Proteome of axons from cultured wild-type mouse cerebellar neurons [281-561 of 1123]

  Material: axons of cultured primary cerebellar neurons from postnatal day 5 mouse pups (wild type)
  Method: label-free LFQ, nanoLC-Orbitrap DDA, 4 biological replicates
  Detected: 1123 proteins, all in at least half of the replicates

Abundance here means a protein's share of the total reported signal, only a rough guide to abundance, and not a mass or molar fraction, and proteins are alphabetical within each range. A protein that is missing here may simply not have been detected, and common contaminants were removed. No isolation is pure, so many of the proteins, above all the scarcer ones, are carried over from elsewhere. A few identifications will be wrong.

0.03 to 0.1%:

| symbol | description | usual location |
| --- | --- | --- |
| Aars1 | Alanine--tRNA ligase, cytoplasmic | cytoplasm and nucleus |
| Acadl | Long-chain specific acyl-CoA dehydrogenase, mitochondrial | mitochondrion |
| Acat2 | Acetyl-CoA acetyltransferase, cytosolic | cytoplasm and cytosol |
| Aldh5a1 | Succinate-semialdehyde dehydrogenase, mitochondrial | mitochondrion |
| Arpc3 | Actin-related protein 2/3 complex subunit 3 | cytoplasm and cytoskeleton |
| Atp2b3 | Calcium-transporting ATPase |  |
| Atp5f1e | ATP synthase F(1) complex subunit epsilon, mitochondrial | mitochondrion |
| Atp6v0c | V-type proton ATPase 16 kDa proteolipid subunit c | cytoplasmic vesicle and clathrin-coated vesicle membrane |
| Atp6v1d | V-type proton ATPase subunit D | membrane and cytoplasmic vesicle |
| Atp6v1f | V-type proton ATPase subunit F | cytoplasmic vesicle and secretory vesicle |
| Atp6v1h | V-type proton ATPase subunit H | cytoplasmic vesicle and clathrin-coated vesicle membrane |
| Cadm4 | Cell adhesion molecule 4 | membrane |
| Cat | Catalase | peroxisome |
| Cct8 | T-complex protein 1 subunit theta | cytoplasm and cytoskeleton |
| Cnrip1 | CB1 cannabinoid receptor-interacting protein 1 |  |
| Ctbp1 | C-terminal-binding protein 1 | cytoplasm and nucleus |
| Cxadr | Coxsackievirus and adenovirus receptor homolog | cell membrane and basolateral cell membrane |
| Dbn1 | Drebrin | cytoplasm and cell projection |
| Ddah2 | Putative hydrolase DDAH2 | cytoplasm and mitochondrion |
| Ddt | D-dopachrome decarboxylase | cytoplasm |
| Dnm1l | Dynamin-1-like protein | cytoplasm and cytosol |
| Eif4a1 | Eukaryotic initiation factor 4A-I | cytoplasm and perinuclear region |
| Fabp5 | Fatty acid-binding protein 5 | cytoplasm and nucleus |
| Fahd1 | Oxaloacetate tautomerase FAHD1, mitochondrial | mitochondrion and cytoplasm |
| Fkbp1a | Peptidyl-prolyl cis-trans isomerase FKBP1A | cytoplasm and cytosol |
| Fscn1 | Fascin | cytoplasm and cytosol |
| Gap43 | Neuromodulin | cell membrane and cell projection |
| Gnai2 | Guanine nucleotide-binding protein G(i) subunit alpha-2 | cytoplasm and cytoskeleton |
| Gnas | Guanine nucleotide-binding protein G(s) subunit alpha isoforms XLas | cell membrane and apical cell membrane |
| Gstp1/Gstp2 | Glutathione S-transferase P 1 | cytoplasm and mitochondrion |
| Hint1 | Adenosine 5'-monophosphoramidase HINT1 | cytoplasm and nucleus |
| Hsd17b12 | Very-long-chain 3-oxoacyl-CoA reductase | endoplasmic reticulum |
| Jup | Junction plakoglobin | cell junction and adherens junction |
| Myl6 | Myosin light polypeptide 6 |  |
| Napb | Beta-soluble NSF attachment protein | membrane |
| Ndufa4 | Cytochrome c oxidase subunit NDUFA4 | mitochondrion |
| Ndufa6 | NADH dehydrogenase [ubiquinone] 1 alpha subcomplex subunit 6 | mitochondrion |
| Ndufs6 | NADH dehydrogenase [ubiquinone] iron-sulfur protein 6, mitochondrial | mitochondrion |
| Nipsnap2 | Protein NipSnap homolog 2 | mitochondrion and cytoplasm |
| Nt5dc3 | 5'-nucleotidase domain-containing protein 3 |  |
| Ogdhl | 2-oxoglutarate dehydrogenase-like, mitochondrial |  |
| Opa1 | Dynamin-like GTPase OPA1, mitochondrial | mitochondrion |
| P4hb | Protein disulfide-isomerase | endoplasmic reticulum and melanosome |
| Prdx1 | Peroxiredoxin-1 | cytoplasm |
| Psat1 | Phosphoserine aminotransferase |  |
| Psma1 | Proteasome subunit alpha type-1 | cytoplasm and nucleus |
| Psmb1 | Proteasome subunit beta type-1 | cytoplasm and nucleus |
| Rab10 | Ras-related protein Rab-10 | cytoplasmic vesicle membrane and Golgi |
| Rab5c | Ras-related protein Rab-5C | cell membrane and early endosome membrane |
| Rap1b | Ras-related protein Rap-1b | cell membrane and cytoplasm |
| Rpl18 | Large ribosomal subunit protein eL18 | cytoplasm and cytosol |
| Rtn4 | Reticulon-4 | endoplasmic reticulum and cell membrane |
| Sars1 | Serine--tRNA ligase, cytoplasmic | cytoplasm and nucleus |
| Scamp1 | Secretory carrier-associated membrane protein 1 | Golgi and recycling endosome membrane |
| Scg2 | Secretogranin-2 | secreted |
| Septin3 | Neuronal-specific septin-3 | cytoplasm and cytoskeleton |
| Septin5 | Septin-5 | cytoplasm and cytoskeleton |
| Slc17a7 | Vesicular glutamate transporter 1 | cytoplasmic vesicle and secretory vesicle |
| Slc1a3 | Excitatory amino acid transporter 1 | cell membrane |
| Slc25a11 | Mitochondrial 2-oxoglutarate/malate carrier protein | mitochondrion |
| Stip1 | Stress-induced-phosphoprotein 1 | cytoplasm and nucleus |
| Stx12 | Syntaxin-12 | endosome membrane and Golgi |
| Suclg1 | Succinate--CoA ligase [ADP/GDP-forming] subunit alpha, mitochondrial | mitochondrion |
| Syngr3 | Synaptogyrin-3 | cytoplasmic vesicle and secretory vesicle |
| Tcp1 | T-complex protein 1 subunit alpha | cytoplasm and cytosol |
| Tpt1 | Translationally-controlled tumor protein | cytoplasm |
| Vat1 | Synaptic vesicle membrane protein VAT-1 homolog | cytoplasm and mitochondrion |
| Yars1 | Tyrosine--tRNA ligase, cytoplasmic | cytoplasm and nucleus |

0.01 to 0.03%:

| symbol | protein | usual location |
| --- | --- | --- |
| Acaa1a/Acaa1b | 3-ketoacyl-CoA thiolase A, peroxisomal | peroxisome |
| Acadm | Medium-chain specific acyl-CoA dehydrogenase, mitochondrial | mitochondrion |
| Actr1b | Beta-centractin | cytoplasm and cytoskeleton |
| Actr2 | Actin-related protein 2 | cytoplasm and cytoskeleton |
| Adh5 | Alcohol dehydrogenase class-3 | cytoplasm |
| Agrn | Agrin | synapse and cell membrane |
| Ahcy | Adenosylhomocysteinase | cytoplasm and melanosome |
| Ahcyl1 | S-adenosylhomocysteine hydrolase-like protein 1 | endoplasmic reticulum and cytoplasm |
| Ak1 | Adenylate kinase isoenzyme 1 | cytoplasm |
| Akr1a1 | Aldo-keto reductase family 1 member A1 | cytoplasm and cytosol |
| Aldh18a1 | Delta-1-pyrroline-5-carboxylate synthase | mitochondrion |
| Aldh1l1 | Cytosolic 10-formyltetrahydrofolate dehydrogenase | cytoplasm and cytosol |
| Aldh1l2 | Mitochondrial 10-formyltetrahydrofolate dehydrogenase | mitochondrion |
| Aldoc | Fructose-bisphosphate aldolase C |  |
| Anxa6 | Annexin A6 | cytoplasm and melanosome |
| Ap2s1 | AP-2 complex subunit sigma | cell membrane and membrane |
| Aplp2 | Amyloid beta precursor like protein 2 |  |
| App | Amyloid-beta precursor protein | cell membrane and membrane |
| Arl8a | ADP-ribosylation factor-like protein 8A | late endosome membrane and lysosome |
| Arpc1a | Actin-related protein 2/3 complex subunit 1A | cytoplasm and cytoskeleton |
| Arpc2 | Actin-related protein 2/3 complex subunit 2 | cytoplasm and cytoskeleton |
| Arpc4 | Actin-related protein 2/3 complex subunit 4 | cytoplasm and cytoskeleton |
| Atp1b2 | Sodium/potassium-transporting ATPase subunit beta-2 | cell membrane |
| Atp1b3 | Sodium/potassium-transporting ATPase subunit beta-3 | apical cell membrane and basolateral cell membrane |
| Atp2a2 | Sarcoplasmic/endoplasmic reticulum calcium ATPase 2 | endoplasmic reticulum and sarcoplasmic reticulum membrane |
| Atp5if1 | ATPase inhibitor, mitochondrial | mitochondrion |
| Atp5mk | ATP synthase F(0) complex subunit k, mitochondrial | mitochondrion |
| Atp6v1c1 | V-type proton ATPase subunit C 1 | cytoplasmic vesicle and secretory vesicle |
| Banf1 | Barrier-to-autointegration factor | nucleus and chromosome |
| Basp1 | Brain acid soluble protein 1 | cell membrane and cell projection |
| Bin1 | Myc box-dependent-interacting protein 1 | nucleus and cytoplasm |
| Blmh | Bleomycin hydrolase | cytoplasm and cytoplasmic granule |
| Bsn | Protein bassoon | cytoplasm and presynaptic active zone |
| Cadm2 | Cell adhesion molecule 2 | cell membrane and synapse |
| Camk2d | Calcium/calmodulin-dependent protein kinase type II subunit delta | cell membrane and sarcolemma |
| Cand1 | Cullin-associated NEDD8-dissociated protein 1 | cytoplasm and nucleus |
| Cap1 | Adenylyl cyclase-associated protein 1 | cell membrane |
| Capza2 | F-actin-capping protein subunit alpha-2 |  |
| Capzb | F-actin-capping protein subunit beta |  |
| Cask | Peripheral plasma membrane protein CASK | nucleus and cytoplasm |
| Cbr1 | Carbonyl reductase [NADPH] 1 | cytoplasm |
| Cct7 | T-complex protein 1 subunit eta | cytoplasm |
| Cd200 | OX-2 membrane glycoprotein | cell membrane |
| Cdc42 | Cell division control protein 42 homolog | cell membrane and midbody |
| Cdh2 | Cadherin-2 | cell membrane and sarcolemma |
| Cds2 | Phosphatidate cytidylyltransferase 2 | endoplasmic reticulum |
| Cfl2 | Cofilin-2 | nucleus and cytoplasm |
| Chchd3 | MICOS complex subunit Mic19 | mitochondrion and cytoplasm |
| Ckmt1 | Creatine kinase U-type, mitochondrial | mitochondrion |
| Clta | Clathrin light chain A | cytoplasmic vesicle membrane and membrane |
| Cmpk1 | UMP-CMP kinase | nucleus and cytoplasm |
| Cndp2 | Cytosolic non-specific dipeptidase | cytoplasm |
| Cnpy2 | Protein canopy homolog 2 | endoplasmic reticulum |
| Cotl1 | Coactosin-like protein | cytoplasm and cytoskeleton |
| Cplx2 | Complexin-2 | cytoplasm and cytosol |
| Csnk2a1 | Casein kinase II subunit alpha | nucleus |
| Ctnna2 | Catenin alpha-2 | cell membrane and cytoplasm |
| Dclk1 | Serine/threonine-protein kinase DCLK1 |  |
| Dctn1 | Dynactin subunit 1 | cytoplasm and cytoskeleton |
| Dnajc5 | DnaJ homolog subfamily C member 5 | cytoplasm and cytosol |
| Dstn | Destrin |  |
| Dynlrb1 | Dynein light chain roadblock-type 1 | cytoplasm and cytoskeleton |
| Echs1 | Enoyl-CoA hydratase, mitochondrial | mitochondrion |
| Ehd1 | EH domain-containing protein 1 | recycling endosome membrane and early endosome membrane |
| Ehd3 | EH domain-containing protein 3 | recycling endosome membrane and cell membrane |
| Ehd4 | EH domain-containing protein 4 | early endosome membrane and recycling endosome membrane |
| Elob | Elongin-B | nucleus |
| Epb41l1 | Band 4.1-like protein 1 | cytoplasm and cytoskeleton |
| Erc1 | ELKS/Rab6-interacting/CAST family member 1 | cytoplasm and cytoskeleton |
| Esd | S-formylglutathione hydrolase | cytoplasm and cytoplasmic vesicle |
| Ethe1 | Persulfide dioxygenase ETHE1, mitochondrial | cytoplasm and nucleus |
| Fasn | Fatty acid synthase | cytoplasm and melanosome |
| Fis1 | Mitochondrial fission 1 protein | mitochondrion and peroxisome |
| Fkbp2 | Peptidyl-prolyl cis-trans isomerase FKBP2 | endoplasmic reticulum |
| Ganab | Neutral alpha-glucosidase AB | endoplasmic reticulum and Golgi |
| Gars1 | Glycine--tRNA ligase | cytoplasm and mitochondrion |
| Gdap1l1 | Ganglioside-induced differentiation-associated protein 1-like 1 |  |
| Get3 | ATPase GET3 | cytoplasm and endoplasmic reticulum |
| Gna11 | Guanine nucleotide-binding protein subunit alpha-11 | cell membrane and cytoplasm |
| Gnb5 | Guanine nucleotide-binding protein subunit beta-5 | membrane |
| Gng2 | Guanine nucleotide-binding protein G(I)/G(S)/G(O) subunit gamma-2 | cell membrane |
| Gng3 | Guanine nucleotide-binding protein G(I)/G(S)/G(O) subunit gamma-3 | cell membrane |
| Gpc2 | Glypican-2 | cell membrane and secreted |
| Gpd2 | Glycerol-3-phosphate dehydrogenase, mitochondrial | mitochondrion |
| Gpm6b | Neuronal membrane glycoprotein M6-b | membrane and cell membrane |
| Grpel1 | GrpE protein homolog 1, mitochondrial | mitochondrion |
| Hint2 | Adenosine 5'-monophosphoramidase HINT2 | mitochondrion |
| Hnrnpa1 | Heterogeneous nuclear ribonucleoprotein A1 | nucleus and cytoplasm |
| Hnrnpa3 | Heterogeneous nuclear ribonucleoprotein A3 | nucleus |
| Hnrnpd | Heterogeneous nuclear ribonucleoprotein D0 | nucleus and cytoplasm |
| Hnrnpk | Heterogeneous nuclear ribonucleoprotein K | cytoplasm and nucleus |
| Hprt1 | Hypoxanthine-guanine phosphoribosyltransferase | cytoplasm |
| Hspa12a | Heat shock 70 kDa protein 12A | cytoplasm and nucleus |
| Hyou1 | Hypoxia up-regulated protein 1 | endoplasmic reticulum |
| Ide | Insulin-degrading enzyme | cytoplasm and cytosol |
| Idh2 | Isocitrate dehydrogenase [NADP], mitochondrial | mitochondrion |
| Kcnd2 | A-type voltage-gated potassium channel KCND2 | cell membrane and cell projection |
| Kgd4 | Alpha-ketoglutarate dehydrogenase component 4 | mitochondrion |
| Kras | GTPase KRas | cell membrane and endomembrane system |
| Lin7c | Protein lin-7 homolog C | cell membrane and basolateral cell membrane |
| Lonp1 | Lon protease homolog, mitochondrial | mitochondrion |
| Lrp1 | Prolow-density lipoprotein receptor-related protein 1 | cell membrane and membrane |
| Lrpprc | Leucine-rich PPR motif-containing protein, mitochondrial | mitochondrion and nucleus |
| Macroh2a1 | Core histone macro-H2A.1 | nucleus and chromosome |
| Map1a | Microtubule-associated protein 1A | cytoplasm and cytoskeleton |
| Map4 | Microtubule-associated protein 4 | cytoplasm and cytoskeleton |
| Map6 | Microtubule-associated protein 6 | cytoplasm and cytoskeleton |
| Mapk1 | Mitogen-activated protein kinase 1 | cytoplasm and cytoskeleton |
| Mapre1 | Microtubule-associated protein RP/EB family member 1 | cytoplasm and cytoskeleton |
| Mpc1 | Mitochondrial pyruvate carrier 1 | mitochondrion |
| Myl12b/Myl9 | Myosin regulatory light chain 12B |  |
| Myo5a | Unconventional myosin-Va |  |
| Nap1l1 | Nucleosome assembly protein 1-like 1 | nucleus and cytoplasm |
| Napa | Alpha-soluble NSF attachment protein | cell membrane |
| Napg | Gamma-soluble NSF attachment protein | membrane and Golgi |
| Nars1 | Asparagine--tRNA ligase, cytoplasmic | cytoplasm |
| Nbea | Neurobeachin | membrane and endomembrane system |
| Ncald | Neurocalcin-delta |  |
| Ncl | Nucleolin | nucleus and nucleolus |
| Ndufa10 | NADH dehydrogenase [ubiquinone] 1 alpha subcomplex subunit 10, mitochondrial | mitochondrion |
| Ndufa12 | NADH dehydrogenase [ubiquinone] 1 alpha subcomplex subunit 12 | mitochondrion |
| Ndufa2 | NADH dehydrogenase [ubiquinone] 1 alpha subcomplex subunit 2 | mitochondrion |
| Ndufa5 | NADH dehydrogenase [ubiquinone] 1 alpha subcomplex subunit 5 | mitochondrion |
| Ndufab1 | Acyl carrier protein, mitochondrial | mitochondrion |
| Ndufb10 | NADH dehydrogenase [ubiquinone] 1 beta subcomplex subunit 10 | mitochondrion |
| Ndufb4 | NADH dehydrogenase [ubiquinone] 1 beta subcomplex subunit 4 | mitochondrion |
| Ndufb5 | NADH dehydrogenase [ubiquinone] 1 beta subcomplex subunit 5, mitochondrial | mitochondrion |
| Ndufb7 | NADH dehydrogenase [ubiquinone] 1 beta subcomplex subunit 7 | mitochondrion |
| Ndufb8 | NADH dehydrogenase [ubiquinone] 1 beta subcomplex subunit 8, mitochondrial | mitochondrion |
| Ndufc2 | NADH dehydrogenase [ubiquinone] 1 subunit C2 | mitochondrion |
| Ndufs4 | NADH dehydrogenase [ubiquinone] iron-sulfur protein 4, mitochondrial | mitochondrion |
| Ndufs5 | NADH dehydrogenase [ubiquinone] iron-sulfur protein 5 | mitochondrion |
| Nfu1 | NFU1 iron-sulfur cluster scaffold homolog, mitochondrial | mitochondrion and cytoplasm |
| Npm1 | Nucleophosmin | nucleus and nucleolus |
| Nrn1 | Neuritin | cell membrane and synapse |
| Nrxn2 | Neurexin-2 | presynaptic cell membrane |
| Nt5dc2 | 5'-nucleotidase domain containing 2 |  |
| Pabpc1 | Polyadenylate-binding protein 1 | cytoplasm and stress granule |
| Pafah1b2 | Platelet-activating factor acetylhydrolase IB subunit alpha2 | cytoplasm |
| Palm | Paralemmin-1 | cell membrane and cell projection |
| Pc | Pyruvate carboxylase, mitochondrial | mitochondrion |
| Pdia4 | Protein disulfide-isomerase A4 | endoplasmic reticulum and melanosome |
| Pdia6 | Protein disulfide-isomerase A6 | endoplasmic reticulum and cell membrane |
| Pdxk | Pyridoxal kinase | cytoplasm and cytosol |
| Pfkl | ATP-dependent 6-phosphofructokinase, liver type | cytoplasm |
| Pfn2 | Profilin-2 | cytoplasm and cytoskeleton |
| Pgm1 | Phosphoglucomutase-1 | cytoplasm |
| Pgrmc1 | Membrane-associated progesterone receptor component 1 | microsome membrane and endoplasmic reticulum |
| Plcb1 | 1-phosphatidylinositol 4,5-bisphosphate phosphodiesterase beta-1 | nucleus and cytoplasm |
| Por | NADPH--cytochrome P450 reductase | endoplasmic reticulum |
| Ppfia2 | Liprin-alpha-2 | cytoplasm and cell surface |
| Ppm1h | Protein phosphatase 1H | nucleus and cytoplasm |
| Ppp3ca | Protein phosphatase 3 catalytic subunit alpha | cytoplasm and cell membrane |
| Prdx6 | Peroxiredoxin-6 | cytoplasm and lysosome |
| Psma2 | Proteasome subunit alpha type-2 | cytoplasm and nucleus |
| Psma3 | Proteasome subunit alpha type-3 | cytoplasm and nucleus |
| Psma4 | Proteasome subunit alpha type-4 | cytoplasm and nucleus |
| Psmb2 | Proteasome subunit beta type-2 | cytoplasm and nucleus |
| Psmb3 | Proteasome subunit beta type-3 | cytoplasm and nucleus |
| Psmb4 | Proteasome subunit beta type-4 | cytoplasm and nucleus |
| Psmb5 | Proteasome subunit beta type-5 | cytoplasm and nucleus |
| Psmd11 | 26S proteasome non-ATPase regulatory subunit 11 |  |
| Psmd2 | 26S proteasome non-ATPase regulatory subunit 2 |  |
| Psmd7 | 26S proteasome non-ATPase regulatory subunit 7 |  |
| Qdpr | Dihydropteridine reductase |  |
| Rab1b | Ras-related protein Rab-1B | cytoplasm and membrane |
| Rala | Ras-related protein Ral-A | cell membrane and cleavage furrow |
| Ran | GTP-binding nuclear protein Ran | nucleus and cytoplasm |
| Rcn2 | Reticulocalbin-2 | endoplasmic reticulum |
| Rhoa/Rhoc | Transforming protein RhoA | cell membrane and cytoplasm |
| Rpl10a | Large ribosomal subunit protein uL1 | cytoplasm |
| Rpl6 | Large ribosomal subunit protein eL6 | cytoplasm and cytosol |
| Rplp0 | Large ribosomal subunit protein uL10 | nucleus and cytoplasm |
| Rplp2 | Large ribosomal subunit protein P2 |  |
| Rpn1 | Dolichyl-diphosphooligosaccharide--protein glycosyltransferase subunit 1 | endoplasmic reticulum |
| Rps13 | Small ribosomal subunit protein uS15 | cytoplasm and nucleus |
| Rps16 | Small ribosomal subunit protein uS9 | cytoplasm and nucleus |
| Rps18 | Small ribosomal subunit protein uS13 | cytoplasm |
| Rps3 | Small ribosomal subunit protein uS3 | cytoplasm and nucleus |
| Rps4x | Small ribosomal subunit protein eS4 | cytoplasm and nucleus |
| Rps5 | Small ribosomal subunit protein uS7 | cytoplasm and nucleus |
| Rpsa | Small ribosomal subunit protein uS2 | cell membrane and cytoplasm |
| Rtcb | RNA-splicing ligase RtcB homolog | nucleus and cytoplasm |
| Rtn1 | Reticulon-1 | endoplasmic reticulum and Golgi |
| Rufy3 | Protein RUFY3 | cytoplasm and endomembrane system |
| Scai | Protein SCAI | membrane and nucleus |
| Sdcbp | Syntenin-1 | cell junction and focal adhesion |
| Sec22b | Vesicle-trafficking protein SEC22b | endoplasmic reticulum and Golgi |
| Septin11 | Septin-11 | cytoplasm and cytoskeleton |
| Septin7 | Septin-7 | cytoplasm and chromosome |
| Sfxn1 | Sideroflexin-1 | mitochondrion |
| Slc1a2 | Excitatory amino acid transporter 2 | cell membrane |
| Slc25a22 | Mitochondrial glutamate carrier 1 | mitochondrion |
| Slc2a13 | Proton myo-inositol cotransporter | cell membrane |
| Slc6a17 | Sodium-dependent neutral amino acid transporter SLC6A17 | cytoplasmic vesicle and secretory vesicle |
| Srcin1 | SRC kinase signaling inhibitor 1 | cytoplasm and cytoskeleton |
| St13 | Hsc70-interacting protein | cytoplasm |
| Stx1a | Syntaxin-1A | cytoplasmic vesicle and secretory vesicle |
| Sv2b | Synaptic vesicle glycoprotein 2B | cytoplasmic vesicle and secretory vesicle |
| Syt12 | Synaptotagmin-12 | cytoplasmic vesicle and secretory vesicle |
| Tagln3 | Transgelin-3 |  |
| Tfrc | Transferrin receptor protein 1 | cell membrane and melanosome |
| Timm50 | Mitochondrial import inner membrane translocase subunit TIM50 | mitochondrion |
| Timm9 | Mitochondrial import inner membrane translocase subunit Tim9 | mitochondrion |
| Tmsb4x | Thymosin beta-4 | cytoplasm and cytoskeleton |
| Tomm6 | Mitochondrial import receptor subunit TOM6 homolog | mitochondrion |
| Tpm1 | Tropomyosin alpha-1 chain |  |
| Tuba1b | Tubulin alpha-1B chain | cytoplasm and cytoskeleton |
| Tuba4a | Tubulin alpha-4A chain | cytoplasm and cytoskeleton |
| Ube2n | Ubiquitin-conjugating enzyme E2 N | nucleus and cytoplasm |
| Vat1l | Synaptic vesicle membrane protein VAT-1 homolog-like |  |
| Vps29 | Vacuolar protein sorting-associated protein 29 | cytoplasm and membrane |
| Ywhah | 14-3-3 protein eta | cytoplasm |